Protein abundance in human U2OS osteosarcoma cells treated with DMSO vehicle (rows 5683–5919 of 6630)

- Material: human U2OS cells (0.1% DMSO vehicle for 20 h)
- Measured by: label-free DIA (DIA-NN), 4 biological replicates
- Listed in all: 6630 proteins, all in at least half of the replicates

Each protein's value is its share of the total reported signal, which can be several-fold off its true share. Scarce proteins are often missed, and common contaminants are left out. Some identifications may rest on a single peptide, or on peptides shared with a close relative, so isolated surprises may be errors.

5683. Carbonic anhydrase-related protein (CA8) | 9.3 ppm
5684. Zinc finger protein 507 (ZNF507) | 9.3 ppm
5685. Small acidic protein (SMAP) | 9.3 ppm
5686. Serine/threonine-protein kinase N1 (PKN1) | 9.3 ppm
5687. Terminal uridylyltransferase 7 (TUT7) | 9.3 ppm
5688. WD repeat-containing protein 62 (WDR62) | 9.3 ppm
5689. AP-5 complex subunit beta-1 (AP5B1) | 9.3 ppm
5690. Lysyl oxidase homolog 1 (LOXL1) | 9.3 ppm
5691. NADH-ubiquinone oxidoreductase chain 3 (MT-ND3) | 9.2 ppm
5692. [Pyruvate dehydrogenase (acetyl-transferring)] kinase isozyme 2, mitochondrial (PDK2) | 9.2 ppm
5693. NAD-dependent protein deacylase sirtuin-5, mitochondrial (SIRT5) | 9.2 ppm
5694. WD repeat, SAM and U-box domain-containing protein 1 (WDSUB1) | 9.2 ppm
5695. m7GpppN-mRNA hydrolase (DCP2) | 9.2 ppm
5696. Mitotic checkpoint serine/threonine-protein kinase BUB1 (BUB1) | 9.2 ppm
5697. Choline transporter-like protein 2 (SLC44A2) | 9.2 ppm
5698. Tuberin (TSC2) | 9.2 ppm
5699. Polyunsaturated fatty acid 5-lipoxygenase (ALOX5) | 9.2 ppm
5700. Katanin p60 ATPase-containing subunit A1 (KATNA1) | 9.1 ppm
5701. 7-methylguanosine phosphate-specific 5'-nucleotidase (NT5C3B) | 9.1 ppm
5702. Proline-rich protein 12 (PRR12) | 9.1 ppm
5703. Ras association domain-containing protein 5 (RASSF5) | 9.1 ppm
5704. Uracil phosphoribosyltransferase homolog (UPRT) | 9.1 ppm
5705. Lysosomal cobalamin transport escort protein LMBD1 (LMBRD1) | 9.1 ppm
5706. Reticulophagy regulator 2 (RETREG2) | 9.1 ppm
5707. Actin filament-associated protein 1 (AFAP1) | 9.1 ppm
5708. HIG1 domain family member 2A, mitochondrial (HIGD2A) | 9.1 ppm
5709. Juxtaposed with another zinc finger protein 1 (JAZF1) | 9.1 ppm
5710. Transcriptional repressor NF-X1 (NFX1) | 9.1 ppm
5711. Coiled-coil domain-containing protein 186 (CCDC186) | 9.1 ppm
5712. Galectin-8 (LGALS8) | 9.1 ppm
5713. Dehydrogenase/reductase SDR family member 1 (DHRS1) | 9.1 ppm
5714. Myosin light chain 4 (MYL4) | 9.1 ppm
5715. Peroxisomal membrane protein PEX13 (PEX13) | 9.1 ppm
5716. F-box/LRR-repeat protein 12 (FBXL12) | 9.1 ppm
5717. Microtubule nucleation factor SSNA1 (SSNA1) | 9 ppm
5718. Integrator complex assembly factor WDR73 (WDR73) | 9 ppm
5719. DNA polymerase subunit gamma-2 (POLG2) | 9 ppm
5720. E3 ubiquitin-protein ligase TRIM4 (TRIM4) | 9 ppm
5721. TBC domain-containing protein kinase-like protein (TBCK) | 9 ppm
5722. CDP-diacylglycerol--glycerol-3-phosphate 3-phosphatidyltransferase, mitochondrial (PGS1) | 9 ppm
5723. DDB1- and CUL4-associated factor 8 (DCAF8) | 9 ppm
5724. Glycerol-3-phosphate acyltransferase 4 (GPAT4) | 9 ppm
5725. Transmembrane protein 231 (TMEM231) | 9 ppm
5726. Hamartin (TSC1) | 9 ppm
5727. Thiamine-triphosphatase (THTPA) | 9 ppm
5728. Sentrin-specific protease 6 (SENP6) | 9 ppm
5729. La-related protein 6 (LARP6) | 8.9 ppm
5730. DCN1-like protein 4 (DCUN1D4) | 8.9 ppm
5731. Serine/threonine-protein kinase 33 (STK33) | 8.9 ppm
5732. SWI/SNF-related matrix-associated actin-dependent regulator of chromatin subfamily D member 3 (SMARCD3) | 8.9 ppm
5733. Centrosomal protein of 76 kDa (CEP76) | 8.9 ppm
5734. Protein SSXT (SS18) | 8.9 ppm
5735. N-lysine methyltransferase SMYD2 (SMYD2) | 8.9 ppm
5736. GDH/6PGL endoplasmic bifunctional protein (H6PD) | 8.9 ppm
5737. AFG2-interacting ribosome maturation factor (AIRIM) | 8.9 ppm
5738. Cytosolic arginine sensor for mTORC1 subunit 2 (CASTOR2) | 8.9 ppm
5739. Mitochondrial ubiquitin ligase activator of NFKB 1 (MUL1) | 8.9 ppm
5740. Diphthamide biosynthesis protein 3 (DPH3) | 8.9 ppm
5741. Phosphatidylinositol 3-kinase regulatory subunit beta (PIK3R2) | 8.9 ppm
5742. Zinc finger MIZ domain-containing protein 1 (ZMIZ1) | 8.9 ppm
5743. Testis-specific Y-encoded-like protein 1 (TSPYL1) | 8.9 ppm
5744. Tetraspanin-31 (TSPAN31) | 8.9 ppm
5745. Linker for activation of T-cells family member 2 (LAT2) | 8.8 ppm
5746. Regulator of microtubule dynamics protein 2 (RMDN2) | 8.8 ppm
5747. Serine/threonine-protein kinase D1 (PRKD1) | 8.8 ppm
5748. Beta-arrestin-2 (ARRB2) | 8.8 ppm
5749. Monocarboxylate transporter 4 (SLC16A3) | 8.8 ppm, found in 3 of 4
5750. Krev interaction trapped protein 1 (KRIT1) | 8.8 ppm
5751. Serine/threonine-protein kinase Nek3 (NEK3) | 8.8 ppm
5752. Protein RUFY3 (RUFY3) | 8.8 ppm
5753. Protein FAM177A1 (FAM177A1) | 8.8 ppm
5754. Actin maturation protease (ACTMAP) | 8.8 ppm
5755. PRKR-interacting protein 1 (PRKRIP1) | 8.8 ppm
5756. Phospholipid scramblase 3 (PLSCR3) | 8.7 ppm
5757. Pre-B-cell leukemia transcription factor 1 (PBX1) | 8.7 ppm
5758. Inhibitor of growth protein 2 (ING2) | 8.7 ppm
5759. Ras-related protein Rap-2a (RAP2A) | 8.7 ppm
5760. FRAS1-related extracellular matrix protein 2 (FREM2) | 8.7 ppm, found in 2 of 4
5761. Nucleolar complex protein 4 homolog (NOC4L) | 8.7 ppm
5762. E3 ubiquitin-protein ligase MARCHF9 (MARCHF9) | 8.7 ppm, found in 3 of 4
5763. E3 ubiquitin-protein ligase UBR1 (UBR1) | 8.7 ppm
5764. Fos-related antigen 1 (FOSL1) | 8.7 ppm
5765. Cytospin-B (SPECC1) | 8.7 ppm
5766. Zinc finger ZZ-type and EF-hand domain-containing protein 1 (ZZEF1) | 8.7 ppm
5767. Acidic fibroblast growth factor intracellular-binding protein (FIBP) | 8.6 ppm
5768. Phosphatase and actin regulator 2 (PHACTR2) | 8.6 ppm
5769. Tumor necrosis factor receptor superfamily member 10B (TNFRSF10B) | 8.6 ppm
5770. Microtubule cross-linking factor 2 (MTCL2) | 8.6 ppm
5771. Copine-8 (CPNE8) | 8.6 ppm
5772. Protein CREG1 (CREG1) | 8.6 ppm
5773. Fatty acid desaturase 3 (FADS3) | 8.6 ppm
5774. E3 ubiquitin-protein ligase HERC2 (HERC2) | 8.6 ppm
5775. Retinol dehydrogenase 10 (RDH10) | 8.6 ppm
5776. Scm-like with four MBT domains protein 1 (SFMBT1) | 8.6 ppm
5777. Ras-related protein Rab-4B (RAB4B) | 8.6 ppm
5778. WASH complex subunit 2A (WASHC2A) | 8.6 ppm
5779. Phospholipase D1 (PLD1) | 8.6 ppm
5780. DNA topoisomerase 2-beta (TOP2B) | 8.6 ppm
5781. Autophagy-related protein 101 (ATG101) | 8.6 ppm
5782. Lon protease homolog 2, peroxisomal (LONP2) | 8.6 ppm
5783. Pre-B-cell leukemia transcription factor 2 (PBX2) | 8.6 ppm
5784. BRCA1-A complex subunit Abraxas 1 (ABRAXAS1) | 8.5 ppm
5785. ADP-ribosylation factor-like protein 5B (ARL5B) | 8.5 ppm
5786. Probable ATP-dependent RNA helicase DHX34 (DHX34) | 8.5 ppm
5787. Glycosyltransferase 8 domain-containing protein 1 (GLT8D1) | 8.5 ppm
5788. Transforming growth factor-beta receptor-associated protein 1 (TGFBRAP1) | 8.5 ppm
5789. Nuclear valosin-containing protein-like (NVL) | 8.5 ppm
5790. Melanoma inhibitory activity protein 2 (MIA2) | 8.5 ppm
5791. Disintegrin and metalloproteinase domain-containing protein 15 (ADAM15) | 8.5 ppm
5792. Mitotic checkpoint serine/threonine-protein kinase BUB1 beta (BUB1B) | 8.5 ppm
5793. Inositol polyphosphate 4-phosphatase type II (INPP4B) | 8.5 ppm
5794. Aprataxin (APTX) | 8.5 ppm
5795. Atypical kinase COQ8A, mitochondrial (COQ8A) | 8.5 ppm
5796. tRNA wybutosine-synthesizing protein 5 (TYW5) | 8.5 ppm
5797. E3 ubiquitin-protein ligase RNF10 (RNF10) | 8.4 ppm
5798. MORC family CW-type zinc finger protein 3 (MORC3) | 8.4 ppm
5799. Methyl-CpG-binding domain protein 1 (MBD1) | 8.4 ppm
5800. Anaphase-promoting complex subunit 15 (ANAPC15) | 8.4 ppm
5801. Integral membrane protein GPR180 (GPR180) | 8.4 ppm
5802. Store-operated calcium entry-associated regulatory factor (SARAF) | 8.4 ppm
5803. Methanethiol oxidase (SELENBP1) | 8.4 ppm
5804. Cerebral cavernous malformations 2 protein (CCM2) | 8.4 ppm
5805. Rho guanine nucleotide exchange factor 10 (ARHGEF10) | 8.3 ppm
5806. Ubiquinone biosynthesis protein COQ9, mitochondrial (COQ9) | 8.3 ppm
5807. Gamma-secretase subunit APH-1A (APH1A) | 8.3 ppm
5808. Synaptotagmin-11 (SYT11) | 8.3 ppm
5809. Ubiquitin carboxyl-terminal hydrolase BAP1 (BAP1) | 8.3 ppm
5810. UBAP1-MVB12-associated (UMA)-domain containing protein 1 (UMAD1) | 8.3 ppm
5811. PAN2-PAN3 deadenylation complex catalytic subunit PAN2 (PAN2) | 8.2 ppm
5812. Nucleotide triphosphate diphosphatase NUDT15 (NUDT15) | 8.2 ppm
5813. ATP synthase mitochondrial F1 complex assembly factor 2 (ATPAF2) | 8.2 ppm
5814. Single-stranded DNA-binding protein 3 (SSBP3) | 8.2 ppm
5815. Molybdenum cofactor biosynthesis protein 1 (MOCS1) | 8.2 ppm
5816. Rabenosyn-5 (RBSN) | 8.2 ppm
5817. Ras-related protein Rab-7L1 (RAB29) | 8.2 ppm
5818. High mobility group protein HMGI-C (HMGA2) | 8.2 ppm
5819. Rho GDP-dissociation inhibitor 2 (ARHGDIB) | 8.2 ppm
5820. Protein PRRC2B (PRRC2B) | 8.2 ppm
5821. Enhancer of polycomb homolog 1 (EPC1) | 8.2 ppm
5822. Insulin-like growth factor-binding protein 7 (IGFBP7) | 8.2 ppm
5823. Epidermal growth factor receptor (EGFR) | 8.2 ppm
5824. ATPase family AAA domain-containing protein 5 (ATAD5) | 8.1 ppm
5825. DNL-type zinc finger protein (DNLZ) | 8.1 ppm
5826. Rho guanine nucleotide exchange factor 12 (ARHGEF12) | 8.1 ppm
5827. Matrix remodeling-associated protein 8 (MXRA8) | 8.1 ppm
5828. Serine/threonine-protein phosphatase 6 regulatory ankyrin repeat subunit B (ANKRD44) | 8.1 ppm
5829. Mitochondrial nucleoid-associated protein 1 (MTNAP1) | 8.1 ppm
5830. Cyclin-Y (CCNY) | 8.1 ppm
5831. C2 calcium-dependent domain-containing protein 4C (C2CD4C) | 8.1 ppm
5832. AT-rich interactive domain-containing protein 4B (ARID4B) | 8.1 ppm
5833. Mesothelin (MSLN) | 8.1 ppm
5834. TGF-beta receptor type-1 (TGFBR1) | 8 ppm
5835. Proteasome assembly chaperone 4 (PSMG4) | 8 ppm
5836. Hexokinase HKDC1 (HKDC1) | 8 ppm
5837. ER degradation-enhancing alpha-mannosidase-like protein 3 (EDEM3) | 8 ppm
5838. Dysbindin (DTNBP1) | 8 ppm
5839. Mediator of RNA polymerase II transcription subunit 8 (MED8) | 8 ppm
5840. Mothers against decapentaplegic homolog 1 (SMAD1) | 8 ppm
5841. Protein FAM234A (FAM234A) | 8 ppm
5842. Transcription factor EB (TFEB) | 8 ppm
5843. Death-associated protein 1 (DAP) | 8 ppm
5844. Sorting nexin-7 (SNX7) | 8 ppm
5845. Ubiquinol-cytochrome-c reductase complex assembly factor 3 (UQCC3) | 8 ppm
5846. Phenylalanine--tRNA ligase, mitochondrial (FARS2) | 8 ppm
5847. Decapping and exoribonuclease protein (DXO) | 8 ppm
5848. E3 ubiquitin-protein ligase UBR3 (UBR3) | 8 ppm
5849. Zinc finger protein OZF (ZNF146) | 8 ppm
5850. Atrial natriuretic peptide receptor 2 (NPR2) | 8 ppm
5851. Geminin (GMNN) | 8 ppm
5852. RNA-binding protein MEX3D (MEX3D) | 8 ppm
5853. Tetraspanin-3 (TSPAN3) | 7.9 ppm
5854. Mitochondrial protein C2orf69 (C2orf69) | 7.9 ppm
5855. Volume-regulated anion channel subunit LRRC8E (LRRC8E) | 7.9 ppm
5856. Protein INSYN2B (INSYN2B) | 7.9 ppm
5857. Exopolyphosphatase PRUNE1 (PRUNE1) | 7.9 ppm
5858. Mitochondrial thiamine pyrophosphate carrier (SLC25A19) | 7.9 ppm
5859. Zinc finger protein 503 (ZNF503) | 7.9 ppm
5860. Lysine-specific demethylase 3A (KDM3A) | 7.9 ppm
5861. MICOS complex subunit MIC13 (MICOS13) | 7.9 ppm
5862. Myomegalin (PDE4DIP) | 7.8 ppm
5863. NFX1-type zinc finger-containing protein 1 (ZNFX1) | 7.8 ppm
5864. Transcription intermediary factor 1-alpha (TRIM24) | 7.8 ppm
5865. RNA polymerase II elongation factor ELL (ELL) | 7.8 ppm
5866. Clathrin heavy chain 2 (CLTCL1) | 7.8 ppm
5867. tRNA-uridine aminocarboxypropyltransferase 2 (DTWD2) | 7.8 ppm
5868. Inositol hexakisphosphate kinase 1 (IP6K1) | 7.8 ppm
5869. Ribosyldihydronicotinamide dehydrogenase [quinone] (NQO2) | 7.8 ppm, found in 3 of 4
5870. 72 kDa type IV collagenase (MMP2) | 7.8 ppm
5871. DNA repair protein XRCC3 (XRCC3) | 7.8 ppm
5872. Sodium/hydrogen exchanger 6 (SLC9A6) | 7.8 ppm
5873. Caspase recruitment domain-containing protein 10 (CARD10) | 7.8 ppm
5874. Nucleotidyltransferase MB21D2 (MB21D2) | 7.8 ppm
5875. Protein kintoun (DNAAF2) | 7.8 ppm
5876. COX assembly mitochondrial protein homolog (CMC1) | 7.8 ppm
5877. Protrudin (ZFYVE27) | 7.8 ppm
5878. Iron-sulfur cluster assembly 1 homolog, mitochondrial (ISCA1) | 7.8 ppm
5879. Cotranscriptional regulator ARB2A (ARB2A) | 7.7 ppm
5880. CDGSH iron-sulfur domain-containing protein 3, mitochondrial (CISD3) | 7.7 ppm
5881. Oncostatin-M-specific receptor subunit beta (OSMR) | 7.7 ppm
5882. Nocturnin (NOCT) | 7.7 ppm
5883. Transcription factor MafG (MAFG) | 7.7 ppm
5884. BAG family molecular chaperone regulator 4 (BAG4) | 7.7 ppm
5885. Nucleolar protein 4-like (NOL4L) | 7.7 ppm
5886. NADH-ubiquinone oxidoreductase chain 5 (MT-ND5) | 7.7 ppm
5887. Proline/serine-rich coiled-coil protein 1 (PSRC1) | 7.7 ppm
5888. Microtubule cross-linking factor 1 (MTCL1) | 7.7 ppm
5889. Calmegin (CLGN) | 7.7 ppm
5890. Genetic suppressor element 1 (GSE1) | 7.7 ppm
5891. Homeobox protein Meis1 (MEIS1) | 7.7 ppm
5892. Mediator of RNA polymerase II transcription subunit 19 (MED19) | 7.7 ppm
5893. Histone-lysine N-methyltransferase EZH2 (EZH2) | 7.6 ppm
5894. Plasminogen activator inhibitor 1 (SERPINE1) | 7.6 ppm
5895. Trimethylguanosine synthase (TGS1) | 7.6 ppm
5896. FAST kinase domain-containing protein 3, mitochondrial (FASTKD3) | 7.6 ppm
5897. Prolyl 3-hydroxylase 2 (P3H2) | 7.6 ppm
5898. M-phase-specific PLK1-interacting protein (MPLKIP) | 7.6 ppm
5899. Zinc finger protein 512B (ZNF512B) | 7.6 ppm
5900. Microtubule-associated tumor suppressor 1 (MTUS1) | 7.6 ppm
5901. Protein phosphatase 1 regulatory subunit 29 (ELFN2) | 7.6 ppm
5902. G1/S-specific cyclin-D1 (CCND1) | 7.6 ppm
5903. Protein FAM118B (FAM118B) | 7.6 ppm
5904. Junctional adhesion molecule B (JAM2) | 7.6 ppm
5905. Nuclear receptor subfamily 2 group F member 6 (NR2F6) | 7.5 ppm
5906. Protein ILRUN (ILRUN) | 7.5 ppm
5907. Peroxiredoxin-like 2C (PRXL2C) | 7.5 ppm
5908. DNA-directed RNA polymerase III subunit RPC5 (POLR3E) | 7.5 ppm
5909. Protein phosphatase inhibitor 2 (PPP1R2) | 7.5 ppm
5910. Mediator of RNA polymerase II transcription subunit 21 (MED21) | 7.5 ppm
5911. Mediator of RNA polymerase II transcription subunit 10 (MED10) | 7.5 ppm
5912. ER lumen protein-retaining receptor 3 (KDELR3) | 7.5 ppm
5913. Branched-chain alpha-ketoacid dehydrogenase kinase (BCKDK) | 7.5 ppm
5914. Serine/threonine-protein kinase TAO2 (TAOK2) | 7.5 ppm
5915. Oxidoreductase NAD-binding domain-containing protein 1 (OXNAD1) | 7.5 ppm
5916. [F-actin]-monooxygenase MICAL3 (MICAL3) | 7.4 ppm
5917. Transcription factor SOX-3 (SOX3) | 7.4 ppm, found in 2 of 4
5918. Angiogenic factor with G patch and FHA domains 1 (AGGF1) | 7.4 ppm
5919. DNA-(apurinic or apyrimidinic site) endonuclease 2 (APEX2) | 7.4 ppm